## Proximity labeling with PNET1-TurboID in Arabidopsis thaliana seedlings, compared with wild-type seedlings

PNET1 is a transmembrane nucleoporin, a component of the nuclear pore complex, found in actively dividing plant cells. It helps take the pore apart at mitosis and rebuild it afterwards. To find proteins near it, 4-day-old seedlings expressing PNET1 fused to the promiscuous biotin ligase TurboID were given biotin, and the biotinylated proteins were captured on streptavidin beads. Wild-type seedlings without the fusion were given biotin and processed the same way, to account for naturally biotinylated proteins and proteins that stick to the beads.

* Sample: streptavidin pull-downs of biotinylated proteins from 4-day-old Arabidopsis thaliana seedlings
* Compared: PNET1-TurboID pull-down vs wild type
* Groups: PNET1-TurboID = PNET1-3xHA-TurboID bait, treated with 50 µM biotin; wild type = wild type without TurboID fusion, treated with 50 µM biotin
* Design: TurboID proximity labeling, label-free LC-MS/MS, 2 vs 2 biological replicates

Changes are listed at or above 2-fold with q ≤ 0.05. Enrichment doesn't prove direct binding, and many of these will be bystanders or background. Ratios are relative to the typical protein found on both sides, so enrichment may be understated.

Of 1183 proteins tested, 213 were enriched.

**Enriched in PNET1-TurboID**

| Gene name | Accession | Protein name | Factor | Replicates agreeing | q |
| --- | --- | --- | --- | --- | --- |
| CRWN1 | F4HRT5 | Protein CROWDED NUCLEI 1 | 110× | 2/2 | 0.005 |
| GSDA | Q94BU8 | Guanosine deaminase | 27× | 2/2 | 0.01 |
| SMT1 | Q9LM02 | Cycloartenol-C-24-methyltransferase | 26× | 2/2 | 0.04 |
| At5g46070 | AT5G46070 | Guanylate-binding family protein | 25× | 2/2 | 0.009 |
| RPT3 | Q9FMF5 | Root phototropism protein 3 | 20× | 2/2 | 0.009 |
| PLDALPHA1 | Q38882 | Phospholipase D alpha 1 | 19× | 2/2 | 0.005 |
| PCK1 | Q9T074 | Phosphoenolpyruvate carboxykinase (ATP) 1 | 18× | 2/2 | 0.008 |
| GAD2 | Q42472 | Glutamate decarboxylase 2 | 11× | 2/2 | 0.02 |
| At1g18070 | AT1G18070 | Translation elongation factor EF1A/initiation factor IF2gamma family protein | 9.8× | 2/2 | 0.01 |
| MTHFR1 | Q9SE60 | Methylenetetrahydrofolate reductase (NADH) 1 | 9.3× | 2/2 | 0.01 |
| LSG1-2 | Q9SJF1 | GTPase LSG1-2 | 8.7× | 2/2 | 0.02 |
| PPC2 | Q5GM68 | Phosphoenolpyruvate carboxylase 2 | 8.6× | 2/2 | 0.01 |
| PHOT1 | O48963 | Phototropin-1 | 8.5× | 2/2 | 0.01 |
| FBA8 | Q9LF98 | Fructose-bisphosphate aldolase 8, cytosolic | 8.3× | 2/2 | 0.008 |
| FDH | Q570B4 | 3-ketoacyl-CoA synthase 10 | 7.6× | 2/2 | 0.01 |
| ABCG36 | Q9XIE2 | ABC transporter G family member 36 | 6.3× | 2/2 | 0.03 |
| NIA1 | P11832 | Nitrate reductase [NADH] 1 | 5.8× | 2/2 | 0.02 |
| SEC13B | O64740 | Protein transport protein SEC13 homolog B | 5.1× | 2/2 | 0.04 |
| atpF | P56759 | ATP synthase subunit b, chloroplastic | 4.9× | 2/2 | 0.04 |
| At5g66470 | Q8VZ74 | GTPase ERA-like, chloroplastic | 4.6× | 2/2 | 0.04 |
| IMPA4 | O80480 | Importin subunit alpha-4 | 4.4× | 2/2 | 0.02 |
| At1g13160 | AT1G13160 | ARM repeat superfamily protein | 4.1× | 2/2 | 0.04 |
| AN | O23702 | C-terminal binding protein AN | 4× | 2/2 | 0.03 |
| UGP2 | Q9M9P3 | UTP--glucose-1-phosphate uridylyltransferase 2 | 4× | 2/2 | 0.05 |
| AT1G70770.1 | AT1G70770.1 | transmembrane protein (Protein of unknown function DUF2359%2C transmembrane) | 3.4× | 2/2 | 0.04 |
| VHA-A | O23654 | V-type proton ATPase catalytic subunit A | 3.3× | 2/2 | 0.04 |
| At5g05010 | Q93Y22 | Coatomer subunit delta | 3× | 2/2 | 0.03 |
| ACLB-1 | Q9C522 | ATP-citrate synthase beta chain protein 1 | 2.9× | 2/2 | 0.03 |
| RAP | Q8VZE7 | RAP domain-containing protein, chloroplastic | 2.8× | 2/2 | 0.03 |
| At5g28840 | Q93VR3 | GDP-mannose 3,5-epimerase | 2.4× | 2/2 | 0.03 |
| CYP73A5 | P92994 | Trans-cinnamate 4-monooxygenase | 2.4× | 2/2 | 0.04 |
| At4g34450 | Q0WW26 | Coatomer subunit gamma | 2.3× | 2/2 | 0.04 |
| BCA2 | P42737 | Beta carbonic anhydrase 2, chloroplastic | 2.3× | 2/2 | 0.04 |
| RHM1 | Q9SYM5 | Trifunctional UDP-glucose 4,6-dehydratase/UDP-4-keto-6-deoxy-D-glucose 3,5-epimerase/UDP-4-keto-L-rhamnose-reductase RHM1 | 2.3× | 2/2 | 0.04 |
| HSP70-3 | O65719 | Heat shock 70 kDa protein 3 | 2.2× | 2/2 | 0.04 |
| At1g52360 | Q9C827 | Coatomer subunit beta'-2 | 2.2× | 2/2 | 0.04 |
| MPT3 | Q9FMU6 | Mitochondrial phosphate carrier protein 3, mitochondrial | 2.1× | 2/2 | 0.04 |
| RABA1C | Q9FK68 | Ras-related protein RABA1c | 2.1× | 2/2 | 0.04 |
| RPL8C | Q42064 | Large ribosomal subunit protein uL2x | 2.1× | 2/2 | 0.03 |
| PPI1 | O23144 | Proton pump-interactor 1 | 2× | 2/2 | 0.04 |
| RCA | P10896 | Ribulose bisphosphate carboxylase/oxygenase activase, chloroplastic | 2× | 2/2 | 0.04 |

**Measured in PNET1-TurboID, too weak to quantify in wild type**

| Gene name | Protein id | Name | Replicates detected |
| --- | --- | --- | --- |
| At1g07970 | AT1G07970 | cytochrome B561%2C amino-terminal protein | 2/2 |
| PEX22 | Q9LSX7 | Peroxisome biogenesis protein 22 | 2/2 |
| OBAP1A | Q9ZVY7 | Oil body-associated protein 1A | 2/2 |
| PAL1 | P35510 | Phenylalanine ammonia-lyase 1 | 2/2 |
| PAL2 | P45724 | Phenylalanine ammonia-lyase 2 | 2/2 |
| P23-1 | Q8L7U4 | Co-chaperone protein p23-1 | 2/2 |
| SAC9 | Q7XZU0 | Probable phosphoinositide phosphatase SAC9 | 2/2 |
| OBAP2A | Q941A4 | Oil body-associated protein 2A | 2/2 |
| FREE1 | Q9ASS2 | Protein FREE1 | 2/2 |
| SEC24A | Q9SFU0 | Protein transport protein SEC24 A | 2/2 |
| EIN2 | Q9S814 | Ethylene-insensitive protein 2 | 2/2 |
| PEX4 | Q8LGF7 | Protein PEROXIN-4 | 2/2 |
| NCBP | Q9FK59 | Eukaryotic translation initiation factor NCBP | 2/2 |
| SEC23F | Q8VXX0 | Protein transport protein SEC23 F | 2/2 |
| OEP61 | B7ZWR6 | Outer envelope protein 61 | 2/2 |
| YKT61 | Q9ZRD6 | VAMP-like protein YKT61 | 2/2 |
| At1g48840 | AT1G48840 | heat-inducible transcription repressor (DUF639) | 2/2 |
| CRWN3 | Q9CA42 | Protein CROWDED NUCLEI 3 | 2/2 |
| At1g52730 | AT1G52730 | Transducin/WD40 repeat-like superfamily protein | 2/2 |
| At5g53330 | AT5G53330 | Ubiquitin-associated/translation elongation factor EF1B protein | 2/2 |
| KCS8 | Q4V3C9 | 3-ketoacyl-CoA synthase 8 | 2/2 |
| At1g18660 | AT1G18660 | zinc finger (C3HC4-type RING finger) family protein | 2/2 |
| NUP54 | Q8GYF7 | Nuclear pore complex protein NUP54 | 2/2 |
| At1g13930 | Q9XI93 | Nodulin-related protein 2 | 2/2 |
| At4g11790 | AT4G11790 | Pleckstrin homology (PH) domain superfamily protein | 2/2 |
| NUP58 | Q8RWH9 | Nuclear pore complex protein NUP58 | 2/2 |
| CRWN4 | Q9FLH0 | Protein CROWDED NUCLEI 4 | 2/2 |
| At2g32850 | AT2G32850 | Protein kinase superfamily protein | 2/2 |
| NUP1 | Q9CAF4 | Nuclear pore complex protein NUP1 | 2/2 |
| At4g33945 | AT4G33945 | ARM repeat superfamily protein | 2/2 |
| ORP3B | Q9SR33 | Oxysterol-binding protein-related protein 3B | 2/2 |
| At4g26130 | AT4G26130 | cotton fiber protein | 2/2 |
| PUX10 | Q9M0N1 | Plant UBX domain-containing protein 10 | 2/2 |
| At1g24300 | AT1G24300 | GYF domain-containing protein | 2/2 |
| BPA1 | Q9LFD5 | Binding partner of ACD11 1 | 2/2 |
| MAG5 | Q9FGK9 | Protein transport protein SEC16A homolog | 2/2 |
| SEC23A | Q84WV4 | Protein transport protein SEC23 A | 2/2 |
| FBA6 | Q9SJQ9 | Fructose-bisphosphate aldolase 6, cytosolic | 2/2 |
| SYP81 | P59277 | Syntaxin-81 | 2/2 |
| At1g12850 | AT1G12850 | Phosphoglycerate mutase family protein | 2/2 |
| At2g44230 | AT2G44230 | At2g44230/F4I1.4 | 2/2 |
| NUP62 | Q8L7F7 | Nuclear pore complex protein NUP62 | 2/2 |
| HPD | P93836 | 4-hydroxyphenylpyruvate dioxygenase | 2/2 |
| CLB | Q9LEX1 | Calcium-dependent lipid-binding protein | 2/2 |
| CYTB5-D | Q9ZWT2 | Cytochrome B5 isoform D | 2/2 |
| At5g64130 | AT5G64130 | cAMP-regulated phosphoprotein 19-related protein | 2/2 |
| At5g09620 | AT5G09620 | Octicosapeptide/Phox/Bem1p family protein | 2/2 |
| NUP155 | F4HXV6 | Nuclear pore complex protein NUP155 | 2/2 |
| NUP93A | O22224 | Nuclear pore complex protein NUP93A | 2/2 |
| KCS19 | Q9LZ72 | 3-ketoacyl-CoA synthase 19 | 2/2 |
| SLY1 | Q9SL48 | SEC1 family transport protein SLY1 | 2/2 |
| NUP214 | F4I1T7 | Nuclear pore complex protein NUP214 | 2/2 |
| SUN1 | Q9FF75 | SUN domain-containing protein 1 | 2/2 |
| NUP98A | Q8RY25 | Nuclear pore complex protein NUP98A | 2/2 |
| NTMC2T6.1 | Q93XX4 | C2 domain-containing protein At1g53590 | 2/2 |
| UBP12 | Q9FPT1 | Ubiquitin C-terminal hydrolase 12 | 2/2 |
| CUT1 | Q9XF43 | 3-ketoacyl-CoA synthase 6 | 2/2 |
| VPS53 | Q0WQF4 | Vacuolar protein sorting-associated protein 53 A | 2/2 |
| FTIP4 | Q9C8H3 | FT-interacting protein 4 | 2/2 |
| At5g59960 | AT5G59960 | K-stimulated pyrophosphate-energized sodium pump protein | 2/2 |
| At4g31080 | AT4G31080 | integral membrane metal-binding family protein (DUF2296) | 2/2 |
| NUP88 | Q9FFK6 | Nuclear pore complex protein NUP88 | 2/2 |
| At3g20800 | AT3G20800 | Cell differentiation%2C Rcd1-like protein | 2/2 |
| MSBP1 | Q9XFM6 | Membrane steroid-binding protein 1 | 2/2 |
| NUP205 | F4KBW6 | Nuclear pore complex protein NUP205 | 2/2 |
| FKFBP | Q9MB58 | 6-phosphofructo-2-kinase/fructose-2,6-bisphosphatase | 2/2 |
| AGD6 | Q9M354 | Probable ADP-ribosylation factor GTPase-activating protein AGD6 | 2/2 |
| AT3G26780.1 | AT3G26780.1 | Phosphoglycerate mutase family protein | 2/2 |
| At5g65490 | Q9LSM5 | Protein ecdysoneless homolog | 2/2 |
| At1g73460 | AT1G73460 | Protein kinase superfamily protein | 2/2 |
| SUN2 | Q9SG79 | SUN domain-containing protein 2 | 2/2 |
| LIP5 | Q9SZ15 | Protein HOMOLOG OF MAMMALIAN LYST-INTERACTING PROTEIN 5 | 2/2 |
| AT4G29520.1 | AT4G29520.1 | nucleophosmin | 2/2 |
| VPS37-1 | Q9SCP9 | Vacuolar protein-sorting-associated protein 37 homolog 1 | 2/2 |
| HVA22A | Q9S7V4 | HVA22-like protein a | 2/2 |
| At1g08370 | Q9SJF3 | mRNA-decapping enzyme-like protein | 2/2 |
| At5g11500 | AT5G11500 | coiled-coil protein | 2/2 |
| At3g23540 | AT3G23540 | alpha/beta-Hydrolases superfamily protein | 2/2 |
| BGLU26 | O64883 | Beta-glucosidase 26, peroxisomal | 2/2 |
| A70 | F4K956 | Pathogen-associated molecular patterns-induced protein A70 | 2/2 |
| DDI1 | Q1EBV4 | Protein DNA-DAMAGE INDUCIBLE 1 | 2/2 |
| At4g30600 | AT4G30600 | signal recognition particle receptor alpha subunit family protein | 2/2 |
| At3g53040 | Q9LF88 | Late embryogenesis abundant protein At3g53040 | 2/2 |
| CIPK9 | Q9MAM1 | CBL-interacting serine/threonine-protein kinase 9 | 2/2 |
| At2g18540 | F4IQK5 | Vicilin-like seed storage protein At2g18540 | 2/2 |
| At1g65020 | AT1G65020 | plasma protein | 2/2 |
| ORP2A | Q940Y1 | Oxysterol-binding protein-related protein 2A | 2/2 |
| PEX5 | Q9FMA3 | Peroxisome biogenesis protein 5 | 2/2 |
| CRWN2 | Q9SAF6 | Protein CROWDED NUCLEI 2 | 2/2 |
| RABA4B | Q9SMQ6 | Ras-related protein RABA4b | 2/2 |
| AT3G05090.1 | AT3G05090.1 | Transducin/WD40 repeat-like superfamily protein | 2/2 |
| HMG1 | P14891 | 3-hydroxy-3-methylglutaryl-coenzyme A reductase 1 | 2/2 |
| RBP45A | Q9FPJ8 | Polyadenylate-binding protein RBP45A | 2/2 |
| At5g20200 | AT5G20200 | nucleoporin-like protein | 2/2 |
| NRP1 | Q9ZQ80 | Nodulin-related protein 1 | 2/2 |
| AT5G06260.1 | AT5G06260.1 | TLD-domain containing nucleolar protein | 2/2 |
| At5g10780 | AT5G10780 | ER membrane protein complex subunit-like protein | 2/2 |
| SEC23D | Q9ZQH3 | Protein transport protein SEC23 D | 2/2 |
| ACBP1 | Q9SM23 | Acyl-CoA-binding domain-containing protein 1 | 2/2 |
| AGD7 | O80925 | ADP-ribosylation factor GTPase-activating protein AGD7 | 2/2 |
| MAMYB | Q9ASQ2 | Transcription factor MAMYB | 2/2 |
| At2g19880 | AT2G19880 | Nucleotide-diphospho-sugar transferases superfamily protein | 2/2 |
| GLB3 | Q67XG0 | Two-on-two hemoglobin-3 | 2/2 |
| PLDBETA1 | P93733 | Phospholipase D beta 1 | 2/2 |
| PVA11 | Q8VZ95 | Vesicle-associated protein 1-1 | 2/2 |
| At1g43690 | AT1G43690 | ubiquitin interaction motif-containing protein | 2/2 |
| SPI | F4HZB2 | Protein SPIRRIG | 2/2 |
| At5g57460 | AT5G57460 | muniscin carboxy-terminal mu-like domain protein | 2/2 |
| DOX1 | Q9SGH6 | Alpha-dioxygenase 1 | 2/2 |
| EXA1 | Q9FMM3 | Protein ESSENTIAL FOR POTEXVIRUS ACCUMULATION 1 | 2/2 |
| PAS1 | Q7DMA9 | Peptidyl-prolyl cis-trans isomerase PASTICCINO1 | 2/2 |
| MTHFR2 | O80585 | Methylenetetrahydrofolate reductase (NADH) 2 | 2/2 |
| CID7 | O64843 | Polyadenylate-binding protein-interacting protein 7 | 2/2 |
| AT4G16330.2 | AT4G16330.2 | 2-oxoglutarate (2OG) and Fe(II)-dependent oxygenase superfamily protein | 2/2 |
| At4g38760 | AT4G38760 | nucleoporin (DUF3414) | 2/2 |
| At5g39590 | AT5G39590 | TLD-domain containing nucleolar protein | 2/2 |
| NUP96 | Q8LLD0 | Nuclear pore complex protein NUP96 | 2/2 |
| At4g28400 | Q93YW5 | Probable protein phosphatase 2C 58 | 2/2 |
| At4g27120 | Q94C53 | DDRGK domain-containing protein 1 | 2/2 |
| ELC | Q9LHG8 | Protein ELC | 2/2 |
| SLD1 | Q9ZRP7 | Delta(8)-fatty-acid desaturase 1 | 2/2 |
| At2g38710 | Q9ZVJ2 | Uncharacterized protein At2g38710 | 2/2 |
| NAD9 | Q95748 | NADH dehydrogenase [ubiquinone] iron-sulfur protein 3 | 2/2 |
| At1g27430 | AT1G27430 | GYF domain-containing protein | 2/2 |
| At3g13882 | AT3G13882 | Ribosomal protein L34 | 2/2 |
| ROPGAP7 | Q8RWQ4 | Rho GTPase-activating protein 7 | 2/2 |
| At3g46220 | Q9LX73 | E3 UFM1-protein ligase 1 homolog | 2/2 |
| At4g32285 | Q8S9J8 | Probable clathrin assembly protein At4g32285 | 2/2 |
| RHD3 | P93042 | Protein ROOT HAIR DEFECTIVE 3 | 2/2 |
| RTNLB4 | Q9FFS0 | Reticulon-like protein B4 | 2/2 |
| NUP35 | O04326 | Nuclear pore complex protein NUP35 | 2/2 |
| TFCE | Q8GRL7 | Tubulin-folding cofactor E | 2/2 |
| CLASP | Q8RWY6 | CLIP-associated protein | 2/2 |
| VPS34 | P42339 | Phosphatidylinositol 3-kinase VPS34 | 2/2 |
| NIT1 | P32961 | Nitrilase 1 | 2/2 |
| VPS37-2 | Q3EBL9 | Vacuolar protein-sorting-associated protein 37 homolog 2 | 2/2 |
| FYPP1 | Q9SX52 | Phytochrome-associated serine/threonine-protein phosphatase 1 | 2/2 |
| SEC16B | Q9FGK8 | Protein transport protein SEC16B homolog | 2/2 |
| At5g52580 | AT5G52580 | RabGAP/TBC domain-containing protein | 2/2 |
| CYP72A15 | Q9LUC5 | Cytochrome P450 72A15 | 2/2 |
| MIP2 | Q9FIN7 | MAG2-interacting protein 2 | 2/2 |
| EMB2731 | Q9FG71 | ER membrane protein complex subunit 8/9 homolog | 2/2 |
| At4g15930 | AT4G15930 | Dynein light chain type 1 family protein | 2/2 |
| LIP1 | Q9C5J9 | Small GTPase LIP1 | 2/2 |
| NUP160 | Q9C811 | Nuclear pore complex protein NUP160 | 2/2 |
| At1g24050 | AT1G24050 | RNA-processing%2C Lsm domain-containing protein | 2/2 |
| CPP1 | Q9FN50 | Protein CHAPERONE-LIKE PROTEIN OF POR1, chloroplastic | 2/2 |
| At1g73200 | AT1G73200 | testis-expressed sequence 2-like protein (DUF2404) | 2/2 |
| At4g01290 | AT4G01290 | chorismate synthase | 2/2 |
| ITPK1 | Q9SBA5 | Inositol-tetrakisphosphate 1-kinase 1 | 2/2 |
| TIF4A-3 | Q9CAI7 | Eukaryotic initiation factor 4A-3 | 2/2 |
| AGD3 | Q5W7F2 | ADP-ribosylation factor GTPase-activating protein AGD3 | 2/2 |
| YAK1 | Q8RWH3 | Dual specificity protein kinase YAK1 homolog | 2/2 |
| At5g51180 | AT5G51180 | alpha/beta-Hydrolases superfamily protein | 2/2 |
| NAP1;1 | Q9SZI2 | Nucleosome assembly protein 1;1 | 2/2 |
| At2g32240 | AT2G32240 | early endosome antigen | 2/2 |
| NTL9 | F4JN35 | Protein NTM1-like 9 | 2/2 |
| At1g75140 | Q9FRK5 | Uncharacterized membrane protein At1g75140 | 2/2 |
| WNK1 | Q9CAV6 | Serine/threonine-protein kinase WNK1 | 2/2 |
| At2g20950 | AT2G20950 | phospholipase-like protein (PEARLI 4) family protein | 2/2 |
| KIN14A | Q9LX99 | Kinesin-like protein KIN-14A | 2/2 |
| UBP14 | Q8L6Y1 | Ubiquitin carboxyl-terminal hydrolase 14 | 2/2 |
| At3g58640 | AT3G58640 | Mitogen activated protein kinase kinase kinase-like protein | 2/2 |
| At1g73240 | AT1G73240 | nucleoporin protein Ndc1-Nup protein | 2/2 |
| PANK2 | Q8L5Y9 | Pantothenate kinase 2 | 2/2 |
| PHOS32 | Q8VYN9 | Universal stress protein PHOS32 | 2/2 |
| HERK1 | Q9LX66 | Receptor-like protein kinase HERK 1 | 2/2 |
| SDR1 | Q9M2E2 | (+)-neomenthol dehydrogenase | 2/2 |
| GC6 | B0F9L4 | Golgin candidate 6 | 2/2 |
| NUP93B | F4J284 | Nuclear pore complex protein NUP93B | 2/2 |
| TIP41L | Q8VXY4 | TIP41-like protein | 2/2 |
| PIRL9 | Q8VYG9 | Plant intracellular Ras-group-related LRR protein 9 | 2/2 |

The strongest enrichment is for CROWDED NUCLEI 1, a plant lamina-like protein at the inner nuclear envelope. SEC13B (a nuclear pore scaffold component in many eukaryotes) and importin alpha-4 also fit a nuclear envelope and transport location. Many cytosolic metabolic enzymes and secretory-pathway proteins are enriched as well; they may reflect labeling while the fusion is made in the endoplasmic reticulum or general ligase activity, because the control had no free TurboID.